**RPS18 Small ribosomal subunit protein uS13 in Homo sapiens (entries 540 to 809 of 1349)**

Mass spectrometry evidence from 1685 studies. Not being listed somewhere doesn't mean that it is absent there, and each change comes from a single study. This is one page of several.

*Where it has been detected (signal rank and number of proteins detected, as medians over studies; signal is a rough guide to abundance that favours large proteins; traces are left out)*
  interventricular septum | #380 of 5400 (1 study)
  foreskin fibroblasts | #280 of 3000 (3 studies, 180 to 1100)
  testicular peritubular cells | #260 of 2600 (2 studies, 170 to 360)
  SU-DIPGXIII cells | #270 of 2600 (1 study)
  NCI-H838 cells | #290 of 3100 (1 study)
  CFPAC-1 cells | #240 of 2200 (2 studies, 240 to 250)
  C-28/I2 cells | #320 of 3800 (1 study)
  colorectal tumor | #330 of 4000 (5 studies, 160 to 1100)
  breast lobules | #160 of 900 (1 study)
  osteoblasts | #440 of 7100 (1 study)
  ovarian carcinoma | #350 of 4400 (1 study)
  UM-UC-3 cells | #340 of 4100 (2 studies, 82 to 590)
  coronary artery smooth muscle cells | #320 of 3600 (2 studies, 310 to 320)
  LNCaP-abl cells | #230 of 1900 (1 study)
  alveoli | #200 of 1400 (1 study)
  bone marrow stromal cells | #280 of 2800 (2 studies, 220 to 340)
  451Lu cells | #330 of 4000 (1 study)
  fibroblasts (Homo sapiens with Human betaherpesvirus 5) | #440 of 6900 (1 study)
  oral squamous cell carcinoma tissue | #220 of 1700 (1 study)
  lung airway cells | #210 of 1500 (1 study)
  HCC38 cells | #170 of 960 (1 study)
  skin | #290 of 2900 (15 studies, middle half 200 to 430)
  BPH1 cells | #220 of 1600 (1 study)
  endometrium | #340 of 4000 (1 study)
  lung microvascular endothelial cells | #370 of 4600 (1 study)
  Calu-3 cells | #470 of 7400 (2 studies, 120 to 830)
  BT-549 cells | #420 of 5900 (4 studies, 130 to 910)
  Capan-2 cells | #270 of 2400 (3 studies, 200 to 300)
  HFFF2 cells (Homo sapiens with Human betaherpesvirus 5) | #460 of 6800 (1 study)
  keratinocytes | #360 of 4100 (6 studies, 120 to 490)
  cartilage chondrocytes | #310 of 3100 (1 study)
  ovarian clear cell carcinoma cells | #440 of 6100 (1 study)
  HFE cells | #230 of 1700 (1 study)
  coronary artery endothelial cells | #360 of 3900 (4 studies, 78 to 960)
  colon organoids | #330 of 3300 (3 studies, 180 to 350)
  dermal microvascular endothelial cells | #470 of 6700 (2 studies, 59 to 880)
  bile duct | #300 of 2800 (2 studies, 220 to 390)
  BT40 cells | #390 of 4600 (1 study)
  glioblastoma stem cells | #310 of 2900 (2 studies, 180 to 440)
  gingival crevicular fluid (Homo sapiens with microbial community) | #290 of 2500 (1 study)
  thymus | #320 of 3100 (1 study)
  SiHa cells | #220 of 1400 (1 study)
  skin mast cells | #320 of 2900 (1 study)
  MEL202 R625G-DEG cells | #530 of 7900 (1 study)
  pancreatic neuroendocrine neoplasm | #500 of 7000 (1 study)
  tonsil | #360 of 3600 (2 studies, 130 to 580)
  brown adipocytes | #330 of 3100 (1 study)
  HepaRG cells | #280 of 2200 (3 studies, 250 to 290)
  thoracic aorta | #500 of 6800 (1 study)
  cortical organoids | #420 of 4800 (5 studies, 330 to 830)
  skeletal muscle myotubes | #360 of 3600 (1 study)
  B cells | #330 of 2900 (3 studies, 210 to 810)
  lateral ganglionic eminence | #170 of 770 (1 study)
  Huh7 cells (Homo sapiens with Poliovirus) | #260 of 1800 (1 study)
  RPMI-8226 cells | #430 of 4900 (3 studies, 120 to 490)
  brain | #420 of 4700 (5 studies, 95 to 1300)
  NCH82 cells | #320 of 2600 (1 study)
  ARPE-19 cells | #510 of 6600 (2 studies, 120 to 900)
  iPSC-derived skeletal muscle cells | #210 of 1200 (1 study)
  embryoid bodies | #540 of 7200 (1 study)
  endothelial cells | #330 of 2700 (2 studies, 60 to 590)
  BT-20 cells | #500 of 6000 (2 studies, 84 to 910)
  amnion | #290 of 2100 (1 study)
  liver | #440 of 4700 (21 studies, middle half 320 to 720)
  GSC456 glioblastoma stem cells | #540 of 7000 (1 study)
  metastatic pancreatic ductal adenocarcinoma tumor | #540 of 7000 (1 study)
  jejunal mucosa | #520 of 6400 (1 study)
  MSTO-211H spheroids | #120 of 360 (1 study)
  SW1990 cells | #540 of 7000 (1 study)
  BxPC-3 cells | #380 of 3300 (3 studies, 240 to 390)
  NUGC cells | #310 of 2200 (1 study)
  cortical neurons | #300 of 2200 (1 study)
  pluripotent stem cell-derived neurons | #420 of 4100 (1 study)
  granulosa cells | #420 of 4000 (4 studies, 300 to 690)
  Ewing sarcoma xenograft tumors (Homo sapiens with Mus musculus) | #490 of 5600 (1 study)
  HFFF-TERT fibroblasts (Homo sapiens with human cytomegalovirus) | #510 of 5800 (1 study)
  skull | #430 of 4200 (2 studies, 290 to 580)
  synovial fibroblasts | #430 of 4100 (2 studies, 370 to 490)
  MO3.13 cells | #290 of 1800 (4 studies, 120 to 510)
  bone marrow stromal stem cells | #410 of 3700 (1 study)
  intestinal organoids | #230 of 1200 (2 studies, 180 to 280)
  gingiva | #260 of 1400 (1 study)
  H1792 cells | #360 of 2900 (1 study)
  pancreatic duct-like organoids | #490 of 5200 (2 studies, 470 to 500)
  hepatocytes | #400 of 3500 (7 studies, 200 to 580)
  lung | #390 of 3200 (10 studies, middle half 210 to 580)
  peripheral blood leukocytes | #430 of 4100 (1 study)
  Panc 10.05 cells | #510 of 5500 (1 study)
  trophectoderm stem cells | #380 of 3000 (1 study)
  T2 cells | #470 of 4700 (1 study)
  striatum | #200 of 840 (1 study)
  A673 cells | #540 of 5900 (2 studies, 210 to 860)
  SK-BR-3 cells | #520 of 5600 (3 studies, 130 to 930)
  HFFF-TERT fibroblasts (Homo sapiens with Vaccinia virus) | #590 of 6900 (2 studies, 420 to 750)
  glioblastoma tumor | #400 of 3100 (1 study)
  umbilical cord blood | #330 of 2200 (1 study)
  92-1 cells | #380 of 2900 (1 study)
  naive pluripotent stem cells | #460 of 4300 (1 study)
  cancer cell lines | #590 of 6900 (2 studies, 550 to 630)
  HFFF2 cells | #580 of 6700 (1 study)
  dorsal subventricular zone | #200 of 770 (1 study)
  bladder cancer cell lines | #500 of 4900 (1 study)
  terminal ileum | #280 of 1500 (1 study)
  brainstem | #460 of 4000 (1 study)
  medulloblastoma | #640 of 7700 (2 studies, 230 to 1000)
  cerebellar white matter | #220 of 890 (1 study)
  germinal vesicle oocytes | #570 of 6000 (1 study)
  lymph node | #330 of 2000 (1 study)
  UPMD2 cells | #410 of 3200 (1 study)
  HFE145 cells | #360 of 2400 (1 study)
  glomeruli | #460 of 3800 (2 studies, 450 to 460)
  placenta barrier model | #620 of 7000 (1 study)
  EBC-1 cells | #520 of 5000 (2 studies, 340 to 700)
  HFFF-TERT fibroblasts | #620 of 6900 (2 studies, 460 to 770)
  KMS-34 cells | #510 of 4700 (1 study)
  NALM-6 cells | #670 of 8100 (1 study)
  mature monocyte-derived dendritic cells | #460 of 3800 (1 study)
  subcutaneous adipose tissue | #420 of 3100 (4 studies, 300 to 1100)
  prostate tumor xenograft | #290 of 1500 (1 study)
  THP-1 macrophages (Homo sapiens with Vaccinia virus) | #640 of 7200 (1 study)
  lentoid bodies | #710 of 8700 (1 study)
  UPMM3 cells | #430 of 3200 (1 study)
  esophagus | #400 of 2800 (6 studies, 53 to 780)
  monocyte-derived macrophages | #450 of 3400 (11 studies, middle half 380 to 540)
  intestinal epithelial cell monolayers | #570 of 5500 (1 study)
  intracellular in epithelial cells (Pseudomonas aeruginosa with Homo sapiens) | #500 of 4200 (1 study)
  hepatocyte-like cells | #440 of 3300 (1 study)
  RERF-LC-KJ cells | #440 of 3300 (1 study)
  ovary | #470 of 3600 (2 studies, 420 to 510)
  Hs 578T cells | #590 of 5600 (2 studies, 330 to 840)
  intestine | #380 of 2400 (2 studies, 110 to 650)
  Caco-2 cells (Homo sapiens with Severe acute respiratory syndrome coronavirus 2) | #560 of 5100 (4 studies, 120 to 760)
  olfactory bulb | #450 of 3300 (1 study)
  mature monocyte-derived dendritic cells (Homo sapiens with human herpesvirus 1) | #480 of 3800 (1 study)
  monocyte-derived mature dendritic cells (Homo sapiens with Human alphaherpesvirus 2) | #490 of 3900 (1 study)
  MOLT-4 cells | #590 of 5600 (2 studies, 580 to 600)
  luminal progenitor cells | #610 of 5800 (1 study)
  placental villi (Homo sapiens with Zika virus) | #450 of 3200 (1 study)
  endometrial organoids | #260 of 1100 (1 study)
  iPS cells | #460 of 3400 (5 studies, 140 to 680)
  gastric tumor stroma | #320 of 1500 (1 study)
  NB1 cells | #740 of 8300 (2 studies, 190 to 1300)
  colon submucosa/wall | #450 of 3000 (1 study)
  A549-hACE2 cells | #670 of 6700 (1 study)
  endometrial stromal cells | #290 of 1300 (1 study)
  KBM-7 cells | #710 of 7500 (1 study)
  monocyte-derived mature dendritic cells (Homo sapiens with Human alphaherpesvirus 1) | #510 of 3900 (1 study)
  aortic valve | #510 of 3800 (1 study)
  heart | #430 of 2800 (5 studies, 310 to 1200)
  GP2d cells | #640 of 6200 (1 study)
  placental villi | #470 of 3200 (1 study)
  choroid plexus organoids | #650 of 6300 (1 study)
  monocyte-derived mature dendritic cells | #520 of 3900 (1 study)
  glomerulus | #340 of 1600 (6 studies, 300 to 750)
  A549-hACE2 cells (Homo sapiens with Severe acute respiratory syndrome coronavirus 2) | #680 of 6700 (1 study)
  substantia nigra | #590 of 4800 (3 studies, 510 to 630)
  BT-474 cells | #650 of 5800 (4 studies, 74 to 1400)
  iPSC-derived neuronal cells | #740 of 7600 (1 study)
  tumor | #670 of 6200 (1 study)
  craniopharyngioma | #510 of 3600 (1 study)
  Huh7 cells (Homo sapiens with Severe acute respiratory syndrome coronavirus 2) | #650 of 5900 (2 studies, 520 to 790)
  TEX cells | #700 of 6800 (1 study)
  KM12L4a cells | #640 of 5600 (1 study)
  OSU-CLL cells | #250 of 840 (1 study)
  jejunal enterocytes | #680 of 6200 (1 study)
  perirhinal cortex | #610 of 4900 (1 study)
  HEK293T cells (Homo sapiens with Human immunodeficiency virus 2) | #250 of 820 (1 study)
  iPSC-derived neural cells | #790 of 8300 (1 study)
  urinary bladder | #480 of 3100 (2 studies, 210 to 760)
  pancreatic tumor stroma | #380 of 1900 (1 study)
  mature monocyte-derived dendritic cells (Homo sapiens with human herpesvirus 2) | #540 of 3800 (1 study)
  monocyte-derived dendritic cells | #400 of 2100 (1 study)
  dental pulp stem cells | #580 of 4400 (1 study)
  chorionic villi | #300 of 1100 (2 studies, 170 to 430)
  temporal artery | #570 of 4200 (1 study)
  liver spheroids | #540 of 3700 (2 studies, 390 to 690)
  subplate | #260 of 830 (1 study)
  BT12 cells | #430 of 2400 (1 study)
  MCF7 and T47D cells | #770 of 7400 (1 study)
  pancreatic tumor | #640 of 5100 (4 studies, 350 to 980)
  adipose tissue mast cells | #490 of 3000 (1 study)
  MKN45 cells | #440 of 2400 (1 study)
  myocardium | #480 of 2800 (1 study)
  placenta | #360 of 1600 (3 studies, 340 to 800)
  coronary artery | #270 of 880 (1 study)
  UPMM2 cells | #500 of 3000 (1 study)
  SNU-423 cells | #740 of 6600 (1 study)
  WaGa cells (Homo sapiens with Merkel cell polyomavirus) | #590 of 4200 (1 study)
  alveolar type 2 epithelial cells | #460 of 2600 (1 study)
  ocular surface | #370 of 1600 (1 study)
  breast | #440 of 2300 (6 studies, 260 to 1100)
  thrombus | #440 of 2300 (1 study)
  carotid atherosclerotic plaque | #510 of 3000 (2 studies, 450 to 580)
  spinal cord | #270 of 820 (1 study)
  decidua | #410 of 1900 (1 study)
  entorhinal cortex | #650 of 4800 (1 study)
  3D intestinal model | #310 of 1100 (1 study)
  hepatocyte spheroids | #540 of 3200 (3 studies, 370 to 780)
  HCCLM3 cells | #720 of 5800 (1 study)
  vestibular schwannoma | #220 of 530 (1 study)
  urothelial tumor cells | #580 of 3700 (1 study)
  skeletal muscle organoids | #290 of 920 (1 study)
  2-cell embryo | #750 of 6100 (1 study)
  liver microtissues | #350 of 1300 (1 study)
  WI-38 cells | #480 of 2500 (1 study)
  HLE-B3 cells | #660 of 4600 (1 study)
  ileum | #580 of 3500 (1 study)
  mitral valve | #530 of 3000 (1 study)
  thyroid | #430 of 1900 (3 studies, 360 to 500)
  peripheral blood mononuclear cells | #760 of 5900 (5 studies, 260 to 1800)
  amniotic fluid cells | #420 of 1800 (3 studies, 360 to 770)
  iPSC-derived cortical neurons | #750 of 5500 (2 studies, 98 to 1400)
  circulating osteoprogenitor cells | #540 of 2900 (1 study)
  small intestine epithelium | #300 of 890 (1 study)
  BeWo b30 cells | #650 of 4000 (1 study)
  Hep3B2.1-7 cells | #840 of 6600 (1 study)
  air-liquid interface bronchial epithelial cultures (Homo sapiens with Rhinovirus C) | #460 of 1900 (1 study)
  left ventricle | #740 of 5000 (5 studies, 260 to 1500)
  meninges | #560 of 2800 (2 studies, 370 to 740)
  trigeminal ganglion | #510 of 2300 (1 study)
  testis | #660 of 3900 (2 studies, 290 to 1000)
  HFFF-TERT fibroblasts (Homo sapiens with Human betaherpesvirus 5) | #900 of 7000 (2 studies, 650 to 1100)
  cerebral cortex | #730 of 4600 (6 studies, 150 to 1100)
  tumor-associated macrophages | #730 of 4700 (2 studies, 240 to 1200)
  kidney | #570 of 2700 (10 studies, middle half 300 to 930)
  epidermal keratinocytes | #600 of 2900 (3 studies, 150 to 660)
  colon mucosa | #670 of 3700 (4 studies, 320 to 1000)
  iris | #580 of 2800 (1 study)
  A549 cells (Homo sapiens with Simian adenovirus Y25 with Severe acute respiratory syndrome coronavirus 2) | #890 of 6400 (1 study)
  midbrain organoids | #740 of 4400 (2 studies, 420 to 1100)
  high-grade glioma | #660 of 3500 (2 studies, 610 to 720)
  synovial membrane | #950 of 7000 (1 study)
  NUGC-4 cells | #560 of 2300 (1 study)
  OCI-Ly1 cells | #1000 of 7900 (1 study)
  tear fluid | #600 of 2700 (6 studies, 420 to 900)
  occipital artery | #760 of 4200 (1 study)
  sensorimotor cortex | #660 of 3200 (1 study)
  retina | #750 of 4100 (2 studies, 480 to 1000)
  CA1 region of hippocampus | #860 of 5300 (1 study)
  blood neutrophils | #700 of 3500 (10 studies, middle half 630 to 750)
  skeletal muscle fibers | #560 of 2200 (7 studies, 200 to 1100)
  visceral adipose tissue | #570 of 2300 (3 studies, 410 to 1100)
  3D intestinal model (Homo sapiens with Entamoeba histolytica) | #420 of 1200 (1 study)
  SK-N-SH cells (Homo sapiens with Severe acute respiratory syndrome coronavirus 2) | #820 of 4600 (1 study)
  muscle-tendon tissue | #670 of 3000 (1 study)
  lymphoblastoid cells | #740 of 3600 (2 studies, 370 to 1100)
  renal proximal tubular epithelial cells (Homo sapiens with BK polyomavirus) | #1100 of 7500 (1 study)
  heart left ventricle | #810 of 4300 (4 studies, 440 to 880)
  proximal tubular epithelial cells | #990 of 6400 (1 study)
  kidney cortex | #700 of 3100 (3 studies, 44 to 700)
  nasal mucosa | #610 of 2400 (2 studies, 360 to 860)
  femoral artery | #750 of 3600 (1 study)
  renal proximal tubular epithelial cells | #1100 of 7500 (1 study)
  kidney stone | #250 of 400 (1 study)
  adipocytes | #770 of 3700 (2 studies, 470 to 1100)
  urothelial cells (Homo sapiens with BK polyomavirus) | #1100 of 7500 (1 study)
  middle temporal gyrus | #730 of 3200 (1 study)
  urothelial cells | #1100 of 7500 (1 study)
  infrarenal aorta | #620 of 2300 (1 study)
  sperm | #750 of 3300 (8 studies, middle half 680 to 780)
  articular cartilage | #330 of 630 (3 studies, 280 to 420)
  MCF7-TR cells | #470 of 1300 (1 study)
  paraganglioma | #770 of 3500 (1 study)
  MKL-1 cells (Homo sapiens with Merkel cell polyomavirus) | #840 of 3900 (1 study)
  premotor cortex | #810 of 3700 (1 study)
  anus | #680 of 2600 (1 study)
  mesangial cells | #1100 of 6800 (1 study)
  tubulointerstitium | #480 of 1300 (1 study)
  soleus muscle | #920 of 4700 (2 studies, 430 to 1400)
  MDA-MB-231-LM2 cells | #1000 of 5600 (1 study)